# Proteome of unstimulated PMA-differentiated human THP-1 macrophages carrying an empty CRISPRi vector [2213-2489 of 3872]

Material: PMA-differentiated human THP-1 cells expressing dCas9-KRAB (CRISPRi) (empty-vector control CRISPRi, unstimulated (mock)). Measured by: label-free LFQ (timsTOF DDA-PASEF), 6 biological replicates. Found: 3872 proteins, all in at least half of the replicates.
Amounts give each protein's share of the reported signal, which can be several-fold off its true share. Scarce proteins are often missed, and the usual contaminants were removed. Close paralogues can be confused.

2213. PIN1, Peptidyl-prolyl cis-trans isomerase NIMA-interacting 1	64 ppm
2214. MAX, Protein max	64 ppm
2215. GGPS1, Geranylgeranyl pyrophosphate synthase	64 ppm
2216. ARHGAP4, Rho GTPase-activating protein 4	64 ppm
2217. OSBP, Oxysterol-binding protein 1	64 ppm
2218. RHEB, GTP-binding protein Rheb	64 ppm
2219. TSNAX, Translin-associated protein X	64 ppm
2220. CSNK2A2, Casein kinase II subunit alpha'	64 ppm
2221. LEMD3, Inner nuclear membrane protein Man1	64 ppm
2222. WDR43, WD repeat-containing protein 43	64 ppm
2223. C11orf54, Ester hydrolase C11orf54	64 ppm
2224. MRPL19, Large ribosomal subunit protein bL19m	64 ppm
2225. DBT, Lipoamide acyltransferase component of branched-chain alpha-keto acid dehydrogenase complex, mitochondrial	64 ppm
2226. SCAF11, Protein SCAF11	64 ppm
2227. HARS2, Histidine--tRNA ligase, mitochondrial	64 ppm
2228. CLPX, ATP-dependent clpX-like chaperone, mitochondrial	63 ppm
2229. RAB3GAP2, Rab3 GTPase-activating protein non-catalytic subunit	63 ppm
2230. C8orf82, UPF0598 protein C8orf82	63 ppm
2231. PWP2, Periodic tryptophan protein 2 homolog	63 ppm
2232. PEX14, Peroxisomal membrane protein PEX14	63 ppm
2233. AMPD3, AMP deaminase 3	63 ppm
2234. ARL1, ADP-ribosylation factor-like protein 1	63 ppm
2235. NIT1, Deaminated glutathione amidase	63 ppm
2236. GTF2F1, General transcription factor IIF subunit 1	63 ppm
2237. MTCH1, Mitochondrial carrier homolog 1	63 ppm
2238. STX5, Syntaxin-5	63 ppm
2239. CISD1, CDGSH iron-sulfur domain-containing protein 1	63 ppm
2240. EMG1, Ribosomal RNA small subunit methyltransferase NEP1	63 ppm
2241. GPS1, COP9 signalosome complex subunit 1	63 ppm
2242. ACP3, Prostatic acid phosphatase	63 ppm
2243. FECH, Ferrochelatase, mitochondrial	63 ppm
2244. WAS, Actin nucleation-promoting factor WAS	63 ppm, found in 5 of 6
2245. TBC1D15, TBC1 domain family member 15	63 ppm
2246. CLEC11A, C-type lectin domain family 11 member A	63 ppm
2247. CNOT1, CCR4-NOT transcription complex subunit 1	62 ppm
2248. RHOT2, Mitochondrial Rho GTPase 2	62 ppm
2249. EXOSC1, Exosome complex component CSL4	62 ppm
2250. CRELD2, Protein disulfide isomerase CRELD2	62 ppm
2251. POLR1A, DNA-directed RNA polymerase I subunit RPA1	62 ppm
2252. SMCHD1, Structural maintenance of chromosomes flexible hinge domain-containing protein 1	62 ppm
2253. TRIP12, E3 ubiquitin-protein ligase TRIP12	62 ppm
2254. CPSF3, Cleavage and polyadenylation specificity factor subunit 3	62 ppm
2255. ME1, NADP-dependent malic enzyme	62 ppm
2256. MKI67, Proliferation marker protein Ki-67	62 ppm
2257. TGFBI, Transforming growth factor-beta-induced protein ig-h3	62 ppm
2258. FASTKD2, FAST kinase domain-containing protein 2, mitochondrial	62 ppm, found in 5 of 6
2259. TOR4A, Torsin-4A	62 ppm
2260. PPM1F, Protein phosphatase 1F	62 ppm
2261. GMPPB, Mannose-1-phosphate guanylyltransferase catalytic subunit beta	62 ppm
2262. FGR, Tyrosine-protein kinase Fgr	62 ppm
2263. ANKFY1, Rabankyrin-5	62 ppm
2264. SERPINB1, Leukocyte elastase inhibitor	61 ppm
2265. ATXN2, Ataxin-2	61 ppm
2266. GOLGA4, Golgin subfamily A member 4	61 ppm
2267. MTX2, Metaxin-2	61 ppm
2268. CEP170, Centrosomal protein of 170 kDa	61 ppm
2269. NTPCR, Cancer-related nucleoside-triphosphatase	61 ppm
2270. ERGIC1, Endoplasmic reticulum-Golgi intermediate compartment protein 1	61 ppm
2271. TMEM214, Transmembrane protein 214	61 ppm
2272. NUP214, Nuclear pore complex protein Nup214	61 ppm
2273. USP9X, Ubiquitin carboxyl-terminal hydrolase 9X	61 ppm
2274. LAT, Linker for activation of T-cells family member 1	61 ppm
2275. TSG101, Tumor susceptibility gene 101 protein	61 ppm
2276. ACAD8, Isobutyryl-CoA dehydrogenase, mitochondrial	61 ppm
2277. POLR2C, DNA-directed RNA polymerase II subunit RPB3	61 ppm
2278. TIMP3, Metalloproteinase inhibitor 3	61 ppm
2279. GATAD2B, Transcriptional repressor p66-beta	61 ppm
2280. NUP153, Nuclear pore complex protein Nup153	61 ppm
2281. RBM12B, RNA-binding protein 12B	61 ppm
2282. ACTR10, Actin-related protein 10	61 ppm
2283. MDN1, Midasin	61 ppm
2284. WASHC2A, WASH complex subunit 2A	61 ppm
2285. ECM1, Extracellular matrix protein 1	61 ppm
2286. LYAR, Cell growth-regulating nucleolar protein	60 ppm
2287. MRPL44, Large ribosomal subunit protein mL44	60 ppm
2288. SNX27, Sorting nexin-27	60 ppm
2289. DR1, Protein Dr1	60 ppm
2290. TPX2, Targeting protein for Xklp2	60 ppm, found in 3 of 6
2291. PRKRA, Interferon-inducible double-stranded RNA-dependent protein kinase activator A	60 ppm
2292. DNMT1, DNA (cytosine-5)-methyltransferase 1	60 ppm
2293. CDC40, Pre-mRNA-processing factor 17	60 ppm
2294. LPCAT1, Lysophosphatidylcholine acyltransferase 1	60 ppm
2295. PDLIM1, PDZ and LIM domain protein 1	60 ppm
2296. MRPL14, Large ribosomal subunit protein uL14m	60 ppm, found in 5 of 6
2297. SMN1, Survival motor neuron protein	60 ppm, found in 4 of 6
2298. HDDC2, 5'-deoxynucleotidase HDDC2	60 ppm
2299. DOK3, Docking protein 3	60 ppm
2300. TMX2, Thioredoxin-related transmembrane protein 2	60 ppm
2301. DNMT3A, DNA (cytosine-5)-methyltransferase 3A	60 ppm
2302. LAMC1, Laminin subunit gamma-1	60 ppm
2303. LYRM7, Complex III assembly factor LYRM7	60 ppm
2304. RCOR1, REST corepressor 1	60 ppm
2305. TRPV2, Transient receptor potential cation channel subfamily V member 2	60 ppm
2306. GTPBP1, GTP-binding protein 1	60 ppm
2307. SNAP29, Synaptosomal-associated protein 29	60 ppm
2308. PSMD9, 26S proteasome non-ATPase regulatory subunit 9	60 ppm, found in 5 of 6
2309. PTRH2, Peptidyl-tRNA hydrolase 2, mitochondrial	60 ppm
2310. MRPL53, Large ribosomal subunit protein mL53	60 ppm
2311. AP1G1, AP-1 complex subunit gamma-1	60 ppm
2312. UAP1L1, UDP-N-acetylhexosamine pyrophosphorylase-like protein 1	60 ppm
2313. ACO1, Cytoplasmic aconitate hydratase	60 ppm
2314. PRRC1, Protein PRRC1	60 ppm
2315. SPTBN1, Spectrin beta chain, non-erythrocytic 1	60 ppm
2316. COL7A1, Collagen alpha-1(VII) chain	60 ppm
2317. POLR2D, DNA-directed RNA polymerase II subunit RPB4	60 ppm, found in 5 of 6
2318. UBE4A, Ubiquitin conjugation factor E4 A	60 ppm
2319. STK4, Serine/threonine-protein kinase 4	60 ppm
2320. PLCB2, 1-phosphatidylinositol 4,5-bisphosphate phosphodiesterase beta-2	59 ppm
2321. DNAJB12, DnaJ homolog subfamily B member 12	59 ppm
2322. IBA57, Iron-sulfur cluster assembly factor IBA57, mitochondrial	59 ppm
2323. SPOUT1, 28S rRNA (uridine-N(3))-methyltransferase	59 ppm, found in 3 of 6
2324. DHODH, Dihydroorotate dehydrogenase (quinone), mitochondrial	59 ppm
2325. INTS1, Integrator complex subunit 1	59 ppm
2326. CTBP2, C-terminal-binding protein 2	59 ppm
2327. TEX10, Testis-expressed protein 10	59 ppm
2328. PTGR3, Prostaglandin reductase 3	59 ppm, found in 5 of 6
2329. MEF2D/MEF2C/MEF2A, Myocyte-specific enhancer factor 2D	59 ppm, found in 5 of 6
2330. JPT2, Jupiter microtubule associated homolog 2	59 ppm, found in 4 of 6
2331. ARMCX3, Armadillo repeat-containing X-linked protein 3	59 ppm
2332. RBM12, RNA-binding protein 12	59 ppm
2333. TMF1, TATA element modulatory factor	59 ppm
2334. GTF3C2, General transcription factor 3C polypeptide 2	59 ppm
2335. RAB3GAP1, Rab3 GTPase-activating protein catalytic subunit	58 ppm
2336. ARHGAP45, Rho GTPase-activating protein 45	58 ppm
2337. SMNDC1, Survival of motor neuron-related-splicing factor 30	58 ppm
2338. FCAR, Immunoglobulin alpha Fc receptor	58 ppm, found in 4 of 6
2339. CD55, Complement decay-accelerating factor	58 ppm
2340. ATP2C1, Calcium-transporting ATPase type 2C member 1	58 ppm
2341. HAGH, Hydroxyacylglutathione hydrolase, mitochondrial	58 ppm
2342. XPNPEP3, Xaa-Pro aminopeptidase 3	58 ppm
2343. KPNA4, Importin subunit alpha-3	58 ppm
2344. DDX56, Probable ATP-dependent RNA helicase DDX56	58 ppm
2345. COA7, Cytochrome c oxidase assembly factor 7	58 ppm
2346. DIS3, Exosome complex exonuclease RRP44	58 ppm
2347. RPAP3, RNA polymerase II-associated protein 3	58 ppm
2348. CREB1/ATF1, Cyclic AMP-responsive element-binding protein 1	58 ppm, found in 5 of 6
2349. CXCL8, Interleukin-8	58 ppm, found in 5 of 6
2350. IKBKG, NF-kappa-B essential modulator	58 ppm
2351. FKBP15, FK506-binding protein 15	58 ppm
2352. GNPAT, Dihydroxyacetone phosphate acyltransferase	58 ppm
2353. NUP43, Nucleoporin Nup43	58 ppm
2354. BUD31, Protein BUD31 homolog	58 ppm
2355. GOLIM4, Golgi integral membrane protein 4	58 ppm
2356. CUL2, Cullin-2	58 ppm
2357. ENO2, Gamma-enolase	58 ppm, found in 4 of 6
2358. USP47, Ubiquitin carboxyl-terminal hydrolase 47	58 ppm
2359. VAV3, Guanine nucleotide exchange factor VAV3	58 ppm
2360. CARHSP1, Calcium-regulated heat-stable protein 1	57 ppm
2361. DOCK5, Dedicator of cytokinesis protein 5	57 ppm
2362. RPA2, Replication protein A 32 kDa subunit	57 ppm
2363. THOC2, THO complex subunit 2	57 ppm
2364. ENOPH1, Enolase-phosphatase E1	57 ppm
2365. POLR2L, DNA-directed RNA polymerases I, II, and III subunit RPABC5	57 ppm
2366. MELTF, Melanotransferrin	57 ppm
2367. OXLD1, Oxidoreductase-like domain-containing protein 1	57 ppm
2368. RALA, Ras-related protein Ral-A	57 ppm
2369. KLC1, Kinesin light chain 1	57 ppm
2370. UROD, Uroporphyrinogen decarboxylase	57 ppm
2371. LEO1, RNA polymerase-associated protein LEO1	57 ppm, found in 5 of 6
2372. SLC67A1, Solute carrier family 67 member A1	57 ppm, found in 4 of 6
2373. FNDC3B, Fibronectin type III domain-containing protein 3B	57 ppm
2374. HDHD5, Haloacid dehalogenase-like hydrolase domain-containing 5	57 ppm
2375. IRF2BPL, Probable E3 ubiquitin-protein ligase IRF2BPL	57 ppm
2376. GBE1, 1,4-alpha-glucan-branching enzyme	57 ppm
2377. ARHGEF7, Rho guanine nucleotide exchange factor 7	57 ppm
2378. ISOC1, Isochorismatase domain-containing protein 1	57 ppm
2379. CLINT1, Clathrin interactor 1	57 ppm
2380. RRP15, RRP15-like protein	56 ppm, found in 4 of 6
2381. PDHX, Pyruvate dehydrogenase protein X component, mitochondrial	56 ppm
2382. HDGFL2, Hepatoma-derived growth factor-related protein 2	56 ppm
2383. DGKZ, Diacylglycerol kinase zeta	56 ppm
2384. RNF20, E3 ubiquitin-protein ligase BRE1A	56 ppm
2385. DNTTIP2, Deoxynucleotidyltransferase terminal-interacting protein 2	56 ppm
2386. UQCC2, Ubiquinol-cytochrome c reductase complex assembly factor 2	56 ppm
2387. ARL2, ADP-ribosylation factor-like protein 2	56 ppm
2388. DCPS, m7GpppX diphosphatase	56 ppm
2389. CRYZL1, Quinone oxidoreductase-like protein 1	56 ppm
2390. ISCU, Iron-sulfur cluster assembly enzyme ISCU	56 ppm
2391. ANO6, Anoctamin-6	56 ppm
2392. CD40, Tumor necrosis factor receptor superfamily member 5	56 ppm
2393. CZIB, CXXC motif containing zinc binding protein	56 ppm
2394. DIP2B, Disco-interacting protein 2 homolog B	56 ppm, found in 3 of 6
2395. PLA2G15, Lysosomal phospholipase A and acyltransferase	56 ppm
2396. OSBPL3, Oxysterol-binding protein-related protein 3	56 ppm
2397. ALG1, Chitobiosyldiphosphodolichol beta-mannosyltransferase	56 ppm
2398. LMF2, Lipase maturation factor 2	56 ppm
2399. RBM47, RNA-binding protein 47	56 ppm
2400. NECTIN2, Nectin-2	56 ppm
2401. PLCG2, 1-phosphatidylinositol 4,5-bisphosphate phosphodiesterase gamma-2	56 ppm
2402. TP53RK, EKC/KEOPS complex subunit TP53RK	56 ppm, found in 5 of 6
2403. ALG5, Dolichyl-phosphate beta-glucosyltransferase	56 ppm
2404. RRP1B, Ribosomal RNA processing protein 1 homolog B	56 ppm
2405. NOP16, Nucleolar protein 16	55 ppm
2406. SCAF8, SR-related and CTD-associated factor 8	55 ppm
2407. DCTPP1, dCTP pyrophosphatase 1	55 ppm
2408. MRPS7, Small ribosomal subunit protein uS7m	55 ppm
2409. CHCHD4, Mitochondrial intermembrane space import and assembly protein 40	55 ppm
2410. SMS, Spermine synthase	55 ppm
2411. DCTN4, Dynactin subunit 4	55 ppm
2412. NCOR1, Nuclear receptor corepressor 1	55 ppm, found in 3 of 6
2413. STAM2, Signal transducing adapter molecule 2	55 ppm
2414. GOLGA5, Golgin subfamily A member 5	55 ppm
2415. NVL, Nuclear valosin-containing protein-like	55 ppm
2416. TRIM23, E3 ubiquitin-protein ligase TRIM23	55 ppm
2417. CIAPIN1, Anamorsin	55 ppm
2418. SCAMP1, Secretory carrier-associated membrane protein 1	55 ppm
2419. HSPA4L, Heat shock 70 kDa protein 4L	55 ppm
2420. POU2F1/POU2F3/POU2F2, POU domain, class 2, transcription factor 1	55 ppm
2421. UNC93B1, Protein unc-93 homolog B1	55 ppm
2422. PRCP, Lysosomal Pro-X carboxypeptidase	55 ppm
2423. LSM4, U6 snRNA-associated Sm-like protein LSm4	55 ppm
2424. SRGAP2/SRGAP2B/SRGAP2C, SLIT-ROBO Rho GTPase-activating protein 2	55 ppm
2425. DDX24, ATP-dependent RNA helicase DDX24	55 ppm
2426. CDC42BPB, Serine/threonine-protein kinase MRCK beta	55 ppm, found in 5 of 6
2427. GUSB, Beta-glucuronidase	55 ppm
2428. ACP2, Lysosomal acid phosphatase	55 ppm
2429. MRPS25, Small ribosomal subunit protein mS25	55 ppm
2430. PPP1R8, Nuclear inhibitor of protein phosphatase 1	55 ppm
2431. WDR75, WD repeat-containing protein 75	55 ppm
2432. TOP2A, DNA topoisomerase 2-alpha	55 ppm
2433. AASDHPPT, L-aminoadipate-semialdehyde dehydrogenase-phosphopantetheinyl transferase	55 ppm
2434. P2RX4, P2X purinoceptor 4	55 ppm
2435. TRIM21, E3 ubiquitin-protein ligase TRIM21	55 ppm
2436. PLS3, Plastin-3	55 ppm
2437. FUT8, Alpha-(1,6)-fucosyltransferase	55 ppm
2438. SLK, STE20-like serine/threonine-protein kinase	54 ppm
2439. IDE, Insulin-degrading enzyme	54 ppm
2440. RBM17, Splicing factor 45	54 ppm
2441. RAB27A, Ras-related protein Rab-27A	54 ppm
2442. GNB4, Guanine nucleotide-binding protein subunit beta-4	54 ppm
2443. RPS6KA3, Ribosomal protein S6 kinase alpha-3	54 ppm
2444. PPFIBP1, Liprin-beta-1	54 ppm
2445. NDRG2, Protein NDRG2	54 ppm
2446. FOXRED1, FAD-dependent oxidoreductase domain-containing protein 1	54 ppm
2447. ST14, Suppressor of tumorigenicity 14 protein	54 ppm
2448. DCAF7, DDB1- and CUL4-associated factor 7	54 ppm
2449. SRP19, Signal recognition particle 19 kDa protein	54 ppm
2450. MYG1, MYG1 exonuclease	54 ppm
2451. PDPR, Pyruvate dehydrogenase phosphatase regulatory subunit, mitochondrial	54 ppm
2452. MRPL41, Large ribosomal subunit protein mL41	54 ppm
2453. ALDH1B1, Aldehyde dehydrogenase X, mitochondrial	54 ppm
2454. CLCN7, H(+)/Cl(-) exchange transporter 7	54 ppm
2455. BPNT2, Golgi-resident adenosine 3',5'-bisphosphate 3'-phosphatase	54 ppm
2456. SLC27A4, Long-chain fatty acid transport protein 4	54 ppm
2457. BRI3BP, BRI3-binding protein	54 ppm
2458. CRIP1, Cysteine-rich protein 1	54 ppm, found in 5 of 6
2459. LARS2, Leucine--tRNA ligase, mitochondrial	54 ppm
2460. DHCR7, 7-dehydrocholesterol reductase	54 ppm, found in 5 of 6
2461. DMAP1, DNA methyltransferase 1-associated protein 1	53 ppm
2462. MGAT2, Alpha-1,6-mannosyl-glycoprotein 2-beta-N-acetylglucosaminyltransferase	53 ppm
2463. TWF1, Twinfilin-1	53 ppm
2464. NIP7, 60S ribosome subunit biogenesis protein NIP7 homolog	53 ppm
2465. MBP, Myelin basic protein	53 ppm
2466. MRPL24, Large ribosomal subunit protein uL24m	53 ppm
2467. COQ5, 2-methoxy-6-polyprenyl-1,4-benzoquinol methylase, mitochondrial	53 ppm
2468. EXOSC5, Exosome complex component RRP46	53 ppm
2469. GPX7, Glutathione peroxidase 7	53 ppm
2470. ATP6V1D, V-type proton ATPase subunit D	53 ppm
2471. MYO9B, Unconventional myosin-IXb	53 ppm
2472. TUBG1/TUBG2, Tubulin gamma-1 chain	53 ppm
2473. TBRG4, FAST kinase domain-containing protein 4	53 ppm
2474. PRCC, Proline-rich protein PRCC	53 ppm
2475. SORD, Sorbitol dehydrogenase	53 ppm
2476. PEPD, Xaa-Pro dipeptidase	53 ppm
2477. ARPC5L, Actin-related protein 2/3 complex subunit 5-like protein	53 ppm, found in 4 of 6
2478. SCYL1, N-terminal kinase-like protein	53 ppm
2479. RANBP9, Ran-binding protein 9	53 ppm
2480. MRPL27, Large ribosomal subunit protein bL27m	53 ppm
2481. PTCD3, Small ribosomal subunit protein mS39	53 ppm
2482. FAM91A1, Protein FAM91A1	53 ppm
2483. NFU1, NFU1 iron-sulfur cluster scaffold homolog, mitochondrial	53 ppm
2484. PIGS, GPI-anchor transamidase component PIGS	53 ppm
2485. ARID1A, AT-rich interactive domain-containing protein 1A	53 ppm
2486. MYO1G, Unconventional myosin-Ig	53 ppm
2487. RASA3, Ras GTPase-activating protein 3	53 ppm
2488. PDS5B, Sister chromatid cohesion protein PDS5 homolog B	53 ppm
2489. BLVRA, Biliverdin reductase A	53 ppm